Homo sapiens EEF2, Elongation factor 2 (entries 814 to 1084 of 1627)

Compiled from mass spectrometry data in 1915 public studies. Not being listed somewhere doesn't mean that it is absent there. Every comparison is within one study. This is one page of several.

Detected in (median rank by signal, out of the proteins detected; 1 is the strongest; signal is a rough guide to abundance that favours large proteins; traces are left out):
• visceral adipose tissue: rank 180 of 2300 (3 studies, 180 to 210)
• brain: rank 260 of 4700 (5 studies, 140 to 820)
• infrarenal aorta: rank 190 of 2300 (1 study)
• skull: rank 250 of 4200 (2 studies, 160 to 340)
• hair shaft: rank 82 of 440 (3 studies, 61 to 100)
• blood neutrophils: rank 230 of 3500 (10 studies, middle half 170 to 290)
• striatum: rank 110 of 840 (1 study)
• lens: rank 120 of 880 (2 studies, 84 to 150)
• ovary: rank 240 of 3600 (2 studies, 220 to 260)
• 2-cell embryo: rank 310 of 6100 (1 study)
• tear fluid: rank 180 of 2100 (8 studies, middle half 160 to 210)
• lung airway cells: rank 160 of 1500 (1 study)
• anterior lens capsule: rank 310 of 5500 (1 study)
• saliva (microbial community with Homo sapiens): rank 150 of 1200 (2 studies)
• B-ALL cells: rank 180 of 1800 (1 study)
• kidney: rank 220 of 2700 (10 studies, middle half 140 to 250)
• interventricular septum: rank 320 of 5400 (1 study)
• N/TERT-1 keratinocytes: rank 360 of 6900 (1 study)
• umbilical artery: rank 97 of 500 (1 study)
• heart left ventricle: rank 240 of 3100 (5 studies, 70 to 320)
• lateral ganglionic eminence: rank 120 of 770 (1 study)
• dorsolateral prefrontal cortex: rank 230 of 2800 (1 study)
• entorhinal cortex: rank 300 of 4800 (1 study)
• medial ganglionic eminence: rank 120 of 760 (1 study)
• HBLAK cells: rank 220 of 2400 (1 study)
• OV231 cells: rank 380 of 7200 (1 study)
• anus: rank 220 of 2600 (1 study)
• cerebellar white matter: rank 130 of 890 (1 study)
• HSC-6 cells: rank 260 of 3200 (1 study)
• dorsal subventricular zone: rank 130 of 770 (1 study)
• tumor-associated macrophages: rank 310 of 4700 (2 studies, 36 to 590)
• carotid artery: rank 160 of 1200 (2 studies, 130 to 190)
• aortic valve: rank 290 of 3800 (1 study)
• skeletal muscle organoids: rank 140 of 920 (1 study)
• kidney tubules: rank 330 of 5000 (1 study)
• nasal secretions: rank 170 of 1400 (1 study)
• medulla-derived Silk-Ovarioids: rank 110 of 580 (1 study)
• muscle-tendon tissue: rank 260 of 3000 (1 study)
• cerebellum: rank 290 of 3700 (5 studies, 77 to 590)
• subcutaneous adipose tissue: rank 270 of 3100 (4 studies, 210 to 320)
• uterosacral ligament: rank 140 of 870 (1 study)
• skeletal muscle: rank 230 of 2100 (17 studies, middle half 150 to 280)
• skeletal muscle fibers: rank 230 of 2200 (7 studies, 150 to 410)
• gingival crevicular fluid: rank 150 of 880 (1 study)
• bronchoalveolar lavage fluid: rank 210 of 1800 (5 studies, 170 to 340)
• hippocampus: rank 320 of 4100 (4 studies, 210 to 630)
• CA1 region of hippocampus: rank 370 of 5300 (1 study)
• HCT-15 cells: rank 390 of 5900 (2 studies, 28 to 750)
• melanoma tumor: rank 270 of 2700 (1 study)
• bile duct: rank 280 of 2800 (2 studies, 240 to 310)
• adipose-derived mesenchymal stromal cells: rank 40 of 57 (1 study)
• lung fibroblasts on scaffold: rank 100 of 390 (1 study)
• bile: rank 240 of 2000 (2 studies, 240 to 250)
• intestine: rank 260 of 2400 (2 studies, 140 to 380)
• spinal cord: rank 160 of 820 (1 study)
• kidney stone: rank 110 of 400 (1 study)
• thyroid: rank 240 of 1900 (3 studies, 170 to 270)
• soleus muscle: rank 380 of 4700 (2 studies, 200 to 550)
• subplate: rank 160 of 830 (1 study)
• vertebral bone: rank 110 of 360 (1 study)
• placenta: rank 230 of 1600 (3 studies, 31 to 240)
• prefrontal cortex: rank 240 of 1600 (3 studies, 33 to 250)
• leukocytes: rank 170 of 880 (1 study)
• frontal cortex: rank 360 of 3500 (6 studies, 120 to 620)
• cortex-derived Silk-Ovarioids: rank 150 of 580 (1 study)
• meninges: rank 320 of 2800 (2 studies, 270 to 380)
• kidney perfusate: rank 110 of 310 (1 study)
• myocardium: rank 330 of 2800 (1 study)
• brainstem: rank 400 of 4000 (1 study)
• arterial media: rank 160 of 670 (1 study)
• appendix: rank 290 of 2000 (1 study)
• sputum: rank 240 of 1400 (4 studies, 140 to 420)
• medulla oblongata: rank 350 of 2900 (1 study)
• saliva: rank 180 of 770 (11 studies, middle half 130 to 350)
• lymph node perfusate: rank 250 of 1500 (1 study)
• heart: rank 330 of 2400 (6 studies, 170 to 580)
• temporal cortex: rank 460 of 4800 (2 studies, 360 to 570)
• femoral artery: rank 410 of 3600 (1 study)
• sural nerve: rank 210 of 920 (1 study)
• right atrial appendage: rank 440 of 3900 (1 study)
• sensorimotor cortex: rank 400 of 3200 (1 study)
• inner limiting membrane: rank 180 of 670 (1 study)
• PEO1 cells: rank 570 of 6300 (1 study)
• sweat: rank 220 of 920 (2 studies)
• motor cortex: rank 400 of 3000 (1 study)
• cerebellar cortex: rank 250 of 1100 (2 studies, 140 to 360)
• white matter: rank 330 of 2000 (6 studies, 210 to 720)
• middle temporal gyrus: rank 430 of 3200 (1 study)
• thrombus: rank 320 of 1800 (2 studies, 300 to 340)
• articular cartilage: rank 190 of 630 (3 studies, 120 to 480)
• epiretinal membrane: rank 260 of 1200 (1 study)
• amygdala: rank 330 of 1700 (1 study)
• intervertebral disc: rank 290 of 1400 (1 study)
• dermal interstitial fluid: rank 290 of 1300 (1 study)
• vestibular schwannoma: rank 190 of 530 (1 study)
• substantia nigra: rank 470 of 3200 (4 studies, 310 to 700)
• semen: rank 300 of 1300 (2 studies, 280 to 310)
• exhaled breath condensate (Homo sapiens with Mycobacterium tuberculosis): rank 130 of 240 (1 study)
• WM989-A6-G3 cells: rank 150 of 280 (1 study)
• temporal lobe: rank 530 of 3800 (1 study)
• drain fluid: rank 330 of 1500 (1 study)
• trigeminal ganglion: rank 420 of 2300 (1 study)
• type 1 skeletal muscle fibers: rank 380 of 1900 (1 study)
• occipital cortex: rank 550 of 3800 (1 study)
• gingival epithelial cells: rank 300 of 1100 (1 study)
• intracranial artery: rank 190 of 420 (1 study)
• follicular fluid: rank 290 of 980 (1 study)
• peripheral nerve: rank 200 of 450 (1 study)
• parietal cortex: rank 560 of 3700 (1 study)
• duodenum: rank 340 of 1300 (2 studies, 180 to 490)
• abdominal aorta: rank 230 of 600 (1 study)
• vertebral bone marrow: rank 260 of 760 (1 study)
• type 2 skeletal muscle fibers: rank 410 of 1900 (1 study)
• perirhinal cortex: rank 660 of 4900 (1 study)
• intracellular in epithelial cells (Pseudomonas aeruginosa with Homo sapiens): rank 620 of 4200 (1 study)
• dental plaque (microbial community with Homo sapiens): rank 480 of 2500 (1 study)
• seminal plasma: rank 280 of 780 (1 study)
• wound fluid: rank 270 of 750 (1 study)
• seminal vesicle: rank 420 of 1800 (1 study)
• surgical drain fluid: rank 410 of 1700 (1 study)
• dental pulp: rank 300 of 870 (1 study)
• temporal artery: rank 670 of 4200 (1 study)
• blood: rank 490 of 2200 (2 studies, 430 to 560)
• outer annulus fibrosus: rank 430 of 1500 (1 study)
• coronary artery: rank 340 of 880 (1 study)
• breast milk: rank 250 of 460 (1 study)
• SCC-25 cells: rank 670 of 3300 (1 study)
• skeletal muscle interstitial fluid: rank 250 of 380 (1 study)
• outer foreskin: rank 320 of 600 (1 study)
• bronchoalveolar lavage fluid (Homo sapiens with Severe acute respiratory syndrome coronavirus 2): rank 350 of 720 (1 study)
• mural thrombus: rank 540 of 1700 (1 study)
• cerebral arteries: rank 270 of 430 (1 study)
• inner foreskin: rank 320 of 580 (1 study)
• brain capillary: rank 260 of 390 (1 study)
• urine: rank 510 of 1500 (6 studies, 93 to 980)
• red blood cells: rank 300 of 480 (3 studies, 250 to 520)
• blood plasma: rank 310 of 490 (3 studies, 74 to 760)
• brain parenchyma: rank 330 of 570 (1 study)
• nucleus pulposus: rank 410 of 830 (1 study)
• inner annulus fibrosus: rank 450 of 970 (1 study)
• blood serum: rank 530 of 1300 (1 study)
• amniotic fluid cells: rank 620 of 1800 (3 studies, 98 to 870)
• aqueous humor: rank 500 of 1100 (3 studies, 390 to 1100)
• occipital artery: rank 1000 of 4200 (1 study)
• platelets: rank 950 of 3300 (6 studies, 530 to 1200)
• blood platelets: rank 850 of 2600 (4 studies, 690 to 1100)
• NP/inner annulus fibrosus: rank 590 of 990 (1 study)
• feces (microbial community with Homo sapiens): rank 900 of 1600 (1 study)
• telencephalic organoids: rank 2000 of 5900 (1 study)
• infected red blood cells (Plasmodium falciparum with Homo sapiens): rank 1200 of 1900 (1 study)

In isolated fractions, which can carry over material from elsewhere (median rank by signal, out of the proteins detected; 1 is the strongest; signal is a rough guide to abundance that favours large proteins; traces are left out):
• K562 cells, NP-40-soluble fraction: rank 2 of 5400 (1 study)
• fibroblasts, cytosol (Homo sapiens with Murine respirovirus): rank 7 of 5900 (1 study)
• HEK293 cells, soluble fraction: rank 6 of 4300 (1 study)
• HEK293T cells, culture medium: rank 4 of 1600 (1 study)
• Huh7 cells, cytoplasm: rank 9 of 5700 (1 study)
• fibroblasts, cytosol: rank 10 of 6100 (1 study)
• C-33 A cells, cytoplasm: rank 8 of 2300 (1 study)
• fibroblasts, organelles: rank 14 of 6700 (1 study)
• endothelial cells, soluble fraction: rank 4 of 530 (1 study)
• fibroblasts, organelles (Homo sapiens with Murine respirovirus): rank 15 of 6700 (1 study)
• DiFi cells, extracellular nanoparticles: rank 7 of 1300 (1 study)
• U937 cells, culture medium: rank 9 of 2100 (1 study)
• HCT116 cells, cytoplasm: rank 12 of 3000 (2 studies, 8 to 15)
• HEK293 cells, cytosol: rank 10 of 2200 (2 studies, 5 to 16)
• naive pluripotent stem cells, chromatin: rank 17 of 5600 (1 study)
• K562 cells, lysosomal insoluble fraction: rank 14 of 3600 (1 study)
• Huh7 cells, culture medium: rank 9 of 1400 (1 study)
• iPSC-derived cortical neurons, insoluble fraction: rank 14 of 3200 (1 study)
• lung cancer cell lines, culture medium: rank 16 of 4100 (1 study)
• HEK293F cells, cytoplasm: rank 19 of 5700 (1 study)
• HCC4018 cells, culture medium: rank 10 of 1500 (1 study)
• primary NK cells, extracellular vesicles: rank 11 of 1700 (1 study)
• HEK293T cells, FUS droplets: rank 13 of 2400 (1 study)
• HIPEC cells, extracellular vesicles (Homo sapiens with Human betaherpesvirus 5): rank 13 of 2300 (1 study)
• pancreatic cancer cell lines, cell surface: rank 17 of 3600 (1 study)
• OE21 cells, culture medium: rank 10 of 1200 (1 study)
• MIA PaCa-2 cells, soluble fraction: rank 13 of 2000 (1 study)
• HNSCC cell lines, culture medium: rank 16 of 3000 (1 study)
• HEK293 cells, culture medium: rank 13 of 1900 (2 studies, 5 to 21)
• HIPEC cells, extracellular vesicles: rank 15 of 2200 (1 study)
• Expi293F cells, extracellular vesicles: rank 17 of 2900 (1 study)
• RKO cells, culture medium: rank 15 of 2200 (1 study)
• LN-308 cells, culture medium: rank 11 of 1100 (1 study)
• kidney organoids, cellular fraction: rank 22 of 4100 (1 study)
• MEG-01 cells, secretome: rank 17 of 2300 (1 study)
• pancreatic cancer cell lines, culture medium: rank 21 of 2900 (2 studies, 16 to 26)
• IGR37 cells, insoluble secretome fraction: rank 8 of 420 (1 study)
• NCI-H2081 cells, culture medium: rank 15 of 1400 (1 study)
• LAPC-4 cells, extracellular vesicles: rank 30 of 5600 (1 study)
• MDA-MB-468 cells, culture medium: rank 20 of 2400 (1 study)
• HCT116 cells, culture medium: rank 20 of 2400 (2 studies, 16 to 24)
• HUVEC, culture medium: rank 23 of 3100 (1 study)
• HEK293F cells, cytosol: rank 23 of 2900 (1 study)
• H1299 cells, extracellular vesicles: rank 11 of 640 (1 study)
• H1975 cells, culture medium: rank 14 of 920 (2 studies, 10 to 17)
• BLaER1 cells, chromatin: rank 31 of 4800 (1 study)
• HCT116 cells, membranes: rank 25 of 3100 (2 studies, 17 to 33)
• KM12L4a cells, culture medium: rank 24 of 2700 (1 study)
• KG-1a cells, SMA-resistant membranes: rank 24 of 2700 (1 study)
• pancreatic cells, culture medium: rank 9 of 370 (1 study)
• LoVo cells, extracellular vesicles: rank 21 of 2000 (1 study)
• HS-5 cells, culture medium: rank 21 of 1900 (1 study)
• MHCCLM3 cells, extracellular vesicles: rank 19 of 1500 (1 study)
• MCF-7 cells, extracellular vesicles: rank 19 of 1500 (6 studies, 7 to 120)
• HEK293T cells, microsomes: rank 41 of 6400 (1 study)
• MIHA cells, extracellular vesicles: rank 22 of 1800 (1 study)
• kidney organoids, extracellular matrix: rank 31 of 3500 (1 study)
• MOLM-13 cells, mitochondria: rank 24 of 2100 (1 study)
• MDA-MB-231 cells, sheddome supernatant: rank 24 of 2100 (1 study)
• 786-O cells, extracellular vesicles: rank 14 of 690 (1 study)
• Ewing sarcoma xenograft tumors, plasma membrane (Homo sapiens with Mus musculus): rank 23 of 1800 (1 study)
• HepG2 cells, mitochondria: rank 22 of 1700 (1 study)
• SiHa cells, cytoplasm: rank 25 of 2200 (1 study)
• MOLM-14 cells, extracellular vesicles: rank 29 of 2800 (1 study)
• PNT2 cells, membranes: rank 30 of 3000 (1 study)
• SUIT-2 cells, culture medium: rank 24 of 1900 (1 study)
• JEG-3 cells, extracellular vesicles (Homo sapiens with Zika virus): rank 23 of 1600 (1 study)
• MHCC97L cells, extracellular vesicles: rank 22 of 1500 (1 study)
• HCC4006 cells, culture medium: rank 17 of 850 (1 study)
• foreskin fibroblasts, cytoplasm: rank 46 of 5900 (1 study)
• brain microvascular endothelial cells, extracellular vesicles: rank 24 of 1500 (3 studies, 13 to 52)
• fetal cortex cerebroids, insoluble extracellular matrix fraction: rank 31 of 2500 (1 study)
• NCI-H358 cells in decellularized lung scaffold, extracellular matrix extract (Homo sapiens with Rattus norvegicus): rank 34 of 3000 (1 study)
• glioblastoma cells, culture medium: rank 30 of 2300 (2 studies, 26 to 35)
• PANC-1 cells, extracellular vesicles: rank 32 of 2500 (1 study)
• pancreatic cancer stem cells, culture medium: rank 24 of 1400 (1 study)
• SK-BR-3 cells, membranes: rank 32 of 2500 (1 study)
• MIA PaCa-2 cells, culture medium: rank 33 of 2500 (3 studies, 19 to 160)
• pancreatic cancer cell lines, nucleus: rank 35 of 2800 (1 study)
• HEK293T cells, polyG inclusions: rank 15 of 520 (1 study)
• appendix, lysosome-enriched fraction: rank 31 of 2100 (1 study)
• MDS-L cells, nucleus: rank 33 of 2400 (1 study)
• BEAS-2B cells, cytoplasm: rank 42 of 3800 (1 study)
• virions (Human betaherpesvirus 5 with Homo sapiens): rank 32 of 2300 (2 studies, 25 to 40)
• pancreatic ductal adenocarcinoma cells, secretome: rank 38 of 3100 (1 study)
• trophectoderm stem cells, extracellular vesicles: rank 33 of 2300 (1 study)
• brain microvascular endothelial cells, culture medium: rank 29 of 1700 (1 study)
• pancreatic cancer cells, culture medium: rank 26 of 1300 (1 study)
• colorectal cancer cell lines, culture medium: rank 46 of 4100 (1 study)
• IMR-90 cells, soluble fraction: rank 61 of 7100 (1 study)
• fibroblasts, nucleus: rank 60 of 6600 (1 study)
• fibroblasts, nucleus (Homo sapiens with Murine respirovirus): rank 61 of 6600 (1 study)
• prostate cancer cells, culture medium: rank 45 of 3600 (2 studies, 37 to 53)
• engineered vascular tissue, soluble extract: rank 70 of 8100 (1 study)
• iPSC-derived astrocytes, extracellular vesicles (Homo sapiens with JC polyomavirus): rank 47 of 3600 (1 study)
• HPDE cells, culture medium: rank 35 of 2000 (1 study)
• H3255 cells, culture medium: rank 23 of 840 (1 study)
• MIA PaCa-2 cells, membranes: rank 39 of 2300 (1 study)
• JEG-3 cells, extracellular vesicles: rank 33 of 1600 (1 study)
• apoptotic bodies, extracellular vesicles: rank 39 of 2200 (1 study)
• iPSC-derived astrocytes, extracellular vesicles: rank 50 of 3600 (1 study)
• DiFi cells, supermeres: rank 28 of 1100 (2 studies, 12 to 43)
• KE-37 cells, centrosomes: rank 46 of 3000 (1 study)
• MDA-MB-231 cells, culture medium: rank 42 of 2300 (4 studies, 23 to 78)
• cancer-associated myofibroblasts, culture medium: rank 28 of 1000 (1 study)
• MT-2 cells, culture medium (Homo sapiens with human T-lymphotropic virus 1): rank 26 of 830 (1 study)
• H522 cells, culture medium: rank 32 of 1300 (1 study)
• myotubes, culture medium: rank 46 of 2500 (1 study)
• SW1573 cells, culture medium: rank 29 of 970 (1 study)
• T128 cells, cell surface: rank 49 of 2800 (1 study)
• HUVEC, extracellular matrix deposit: rank 39 of 1700 (1 study)
• AGS cells, extracellular vesicles (Homo sapiens with Helicobacter pylori): rank 38 of 1600 (1 study)
• LNCaP cells, extracellular vesicles: rank 60 of 3800 (1 study)
• keratinocytes, integrin adhesion complexes: rank 37 of 1500 (1 study)
• HEK293T cells, extracellular vesicles: rank 47 of 2300 (4 studies, 22 to 72)
• MDA-MB-231 cells, cytosol: rank 64 of 4200 (1 study)
• MDA-MB-231 cells, exosomes: rank 23 of 530 (1 study)
• HCT116 cells, mitochondria: rank 53 of 2700 (1 study)
• fetal cortex cerebroids, cellular CHAPS-soluble fraction: rank 53 of 2700 (1 study)
• Jurkat cells, extracellular vesicles: rank 56 of 3100 (2 studies, 41 to 72)
• HCA2 fibroblasts, cytosol: rank 18 of 300 (1 study)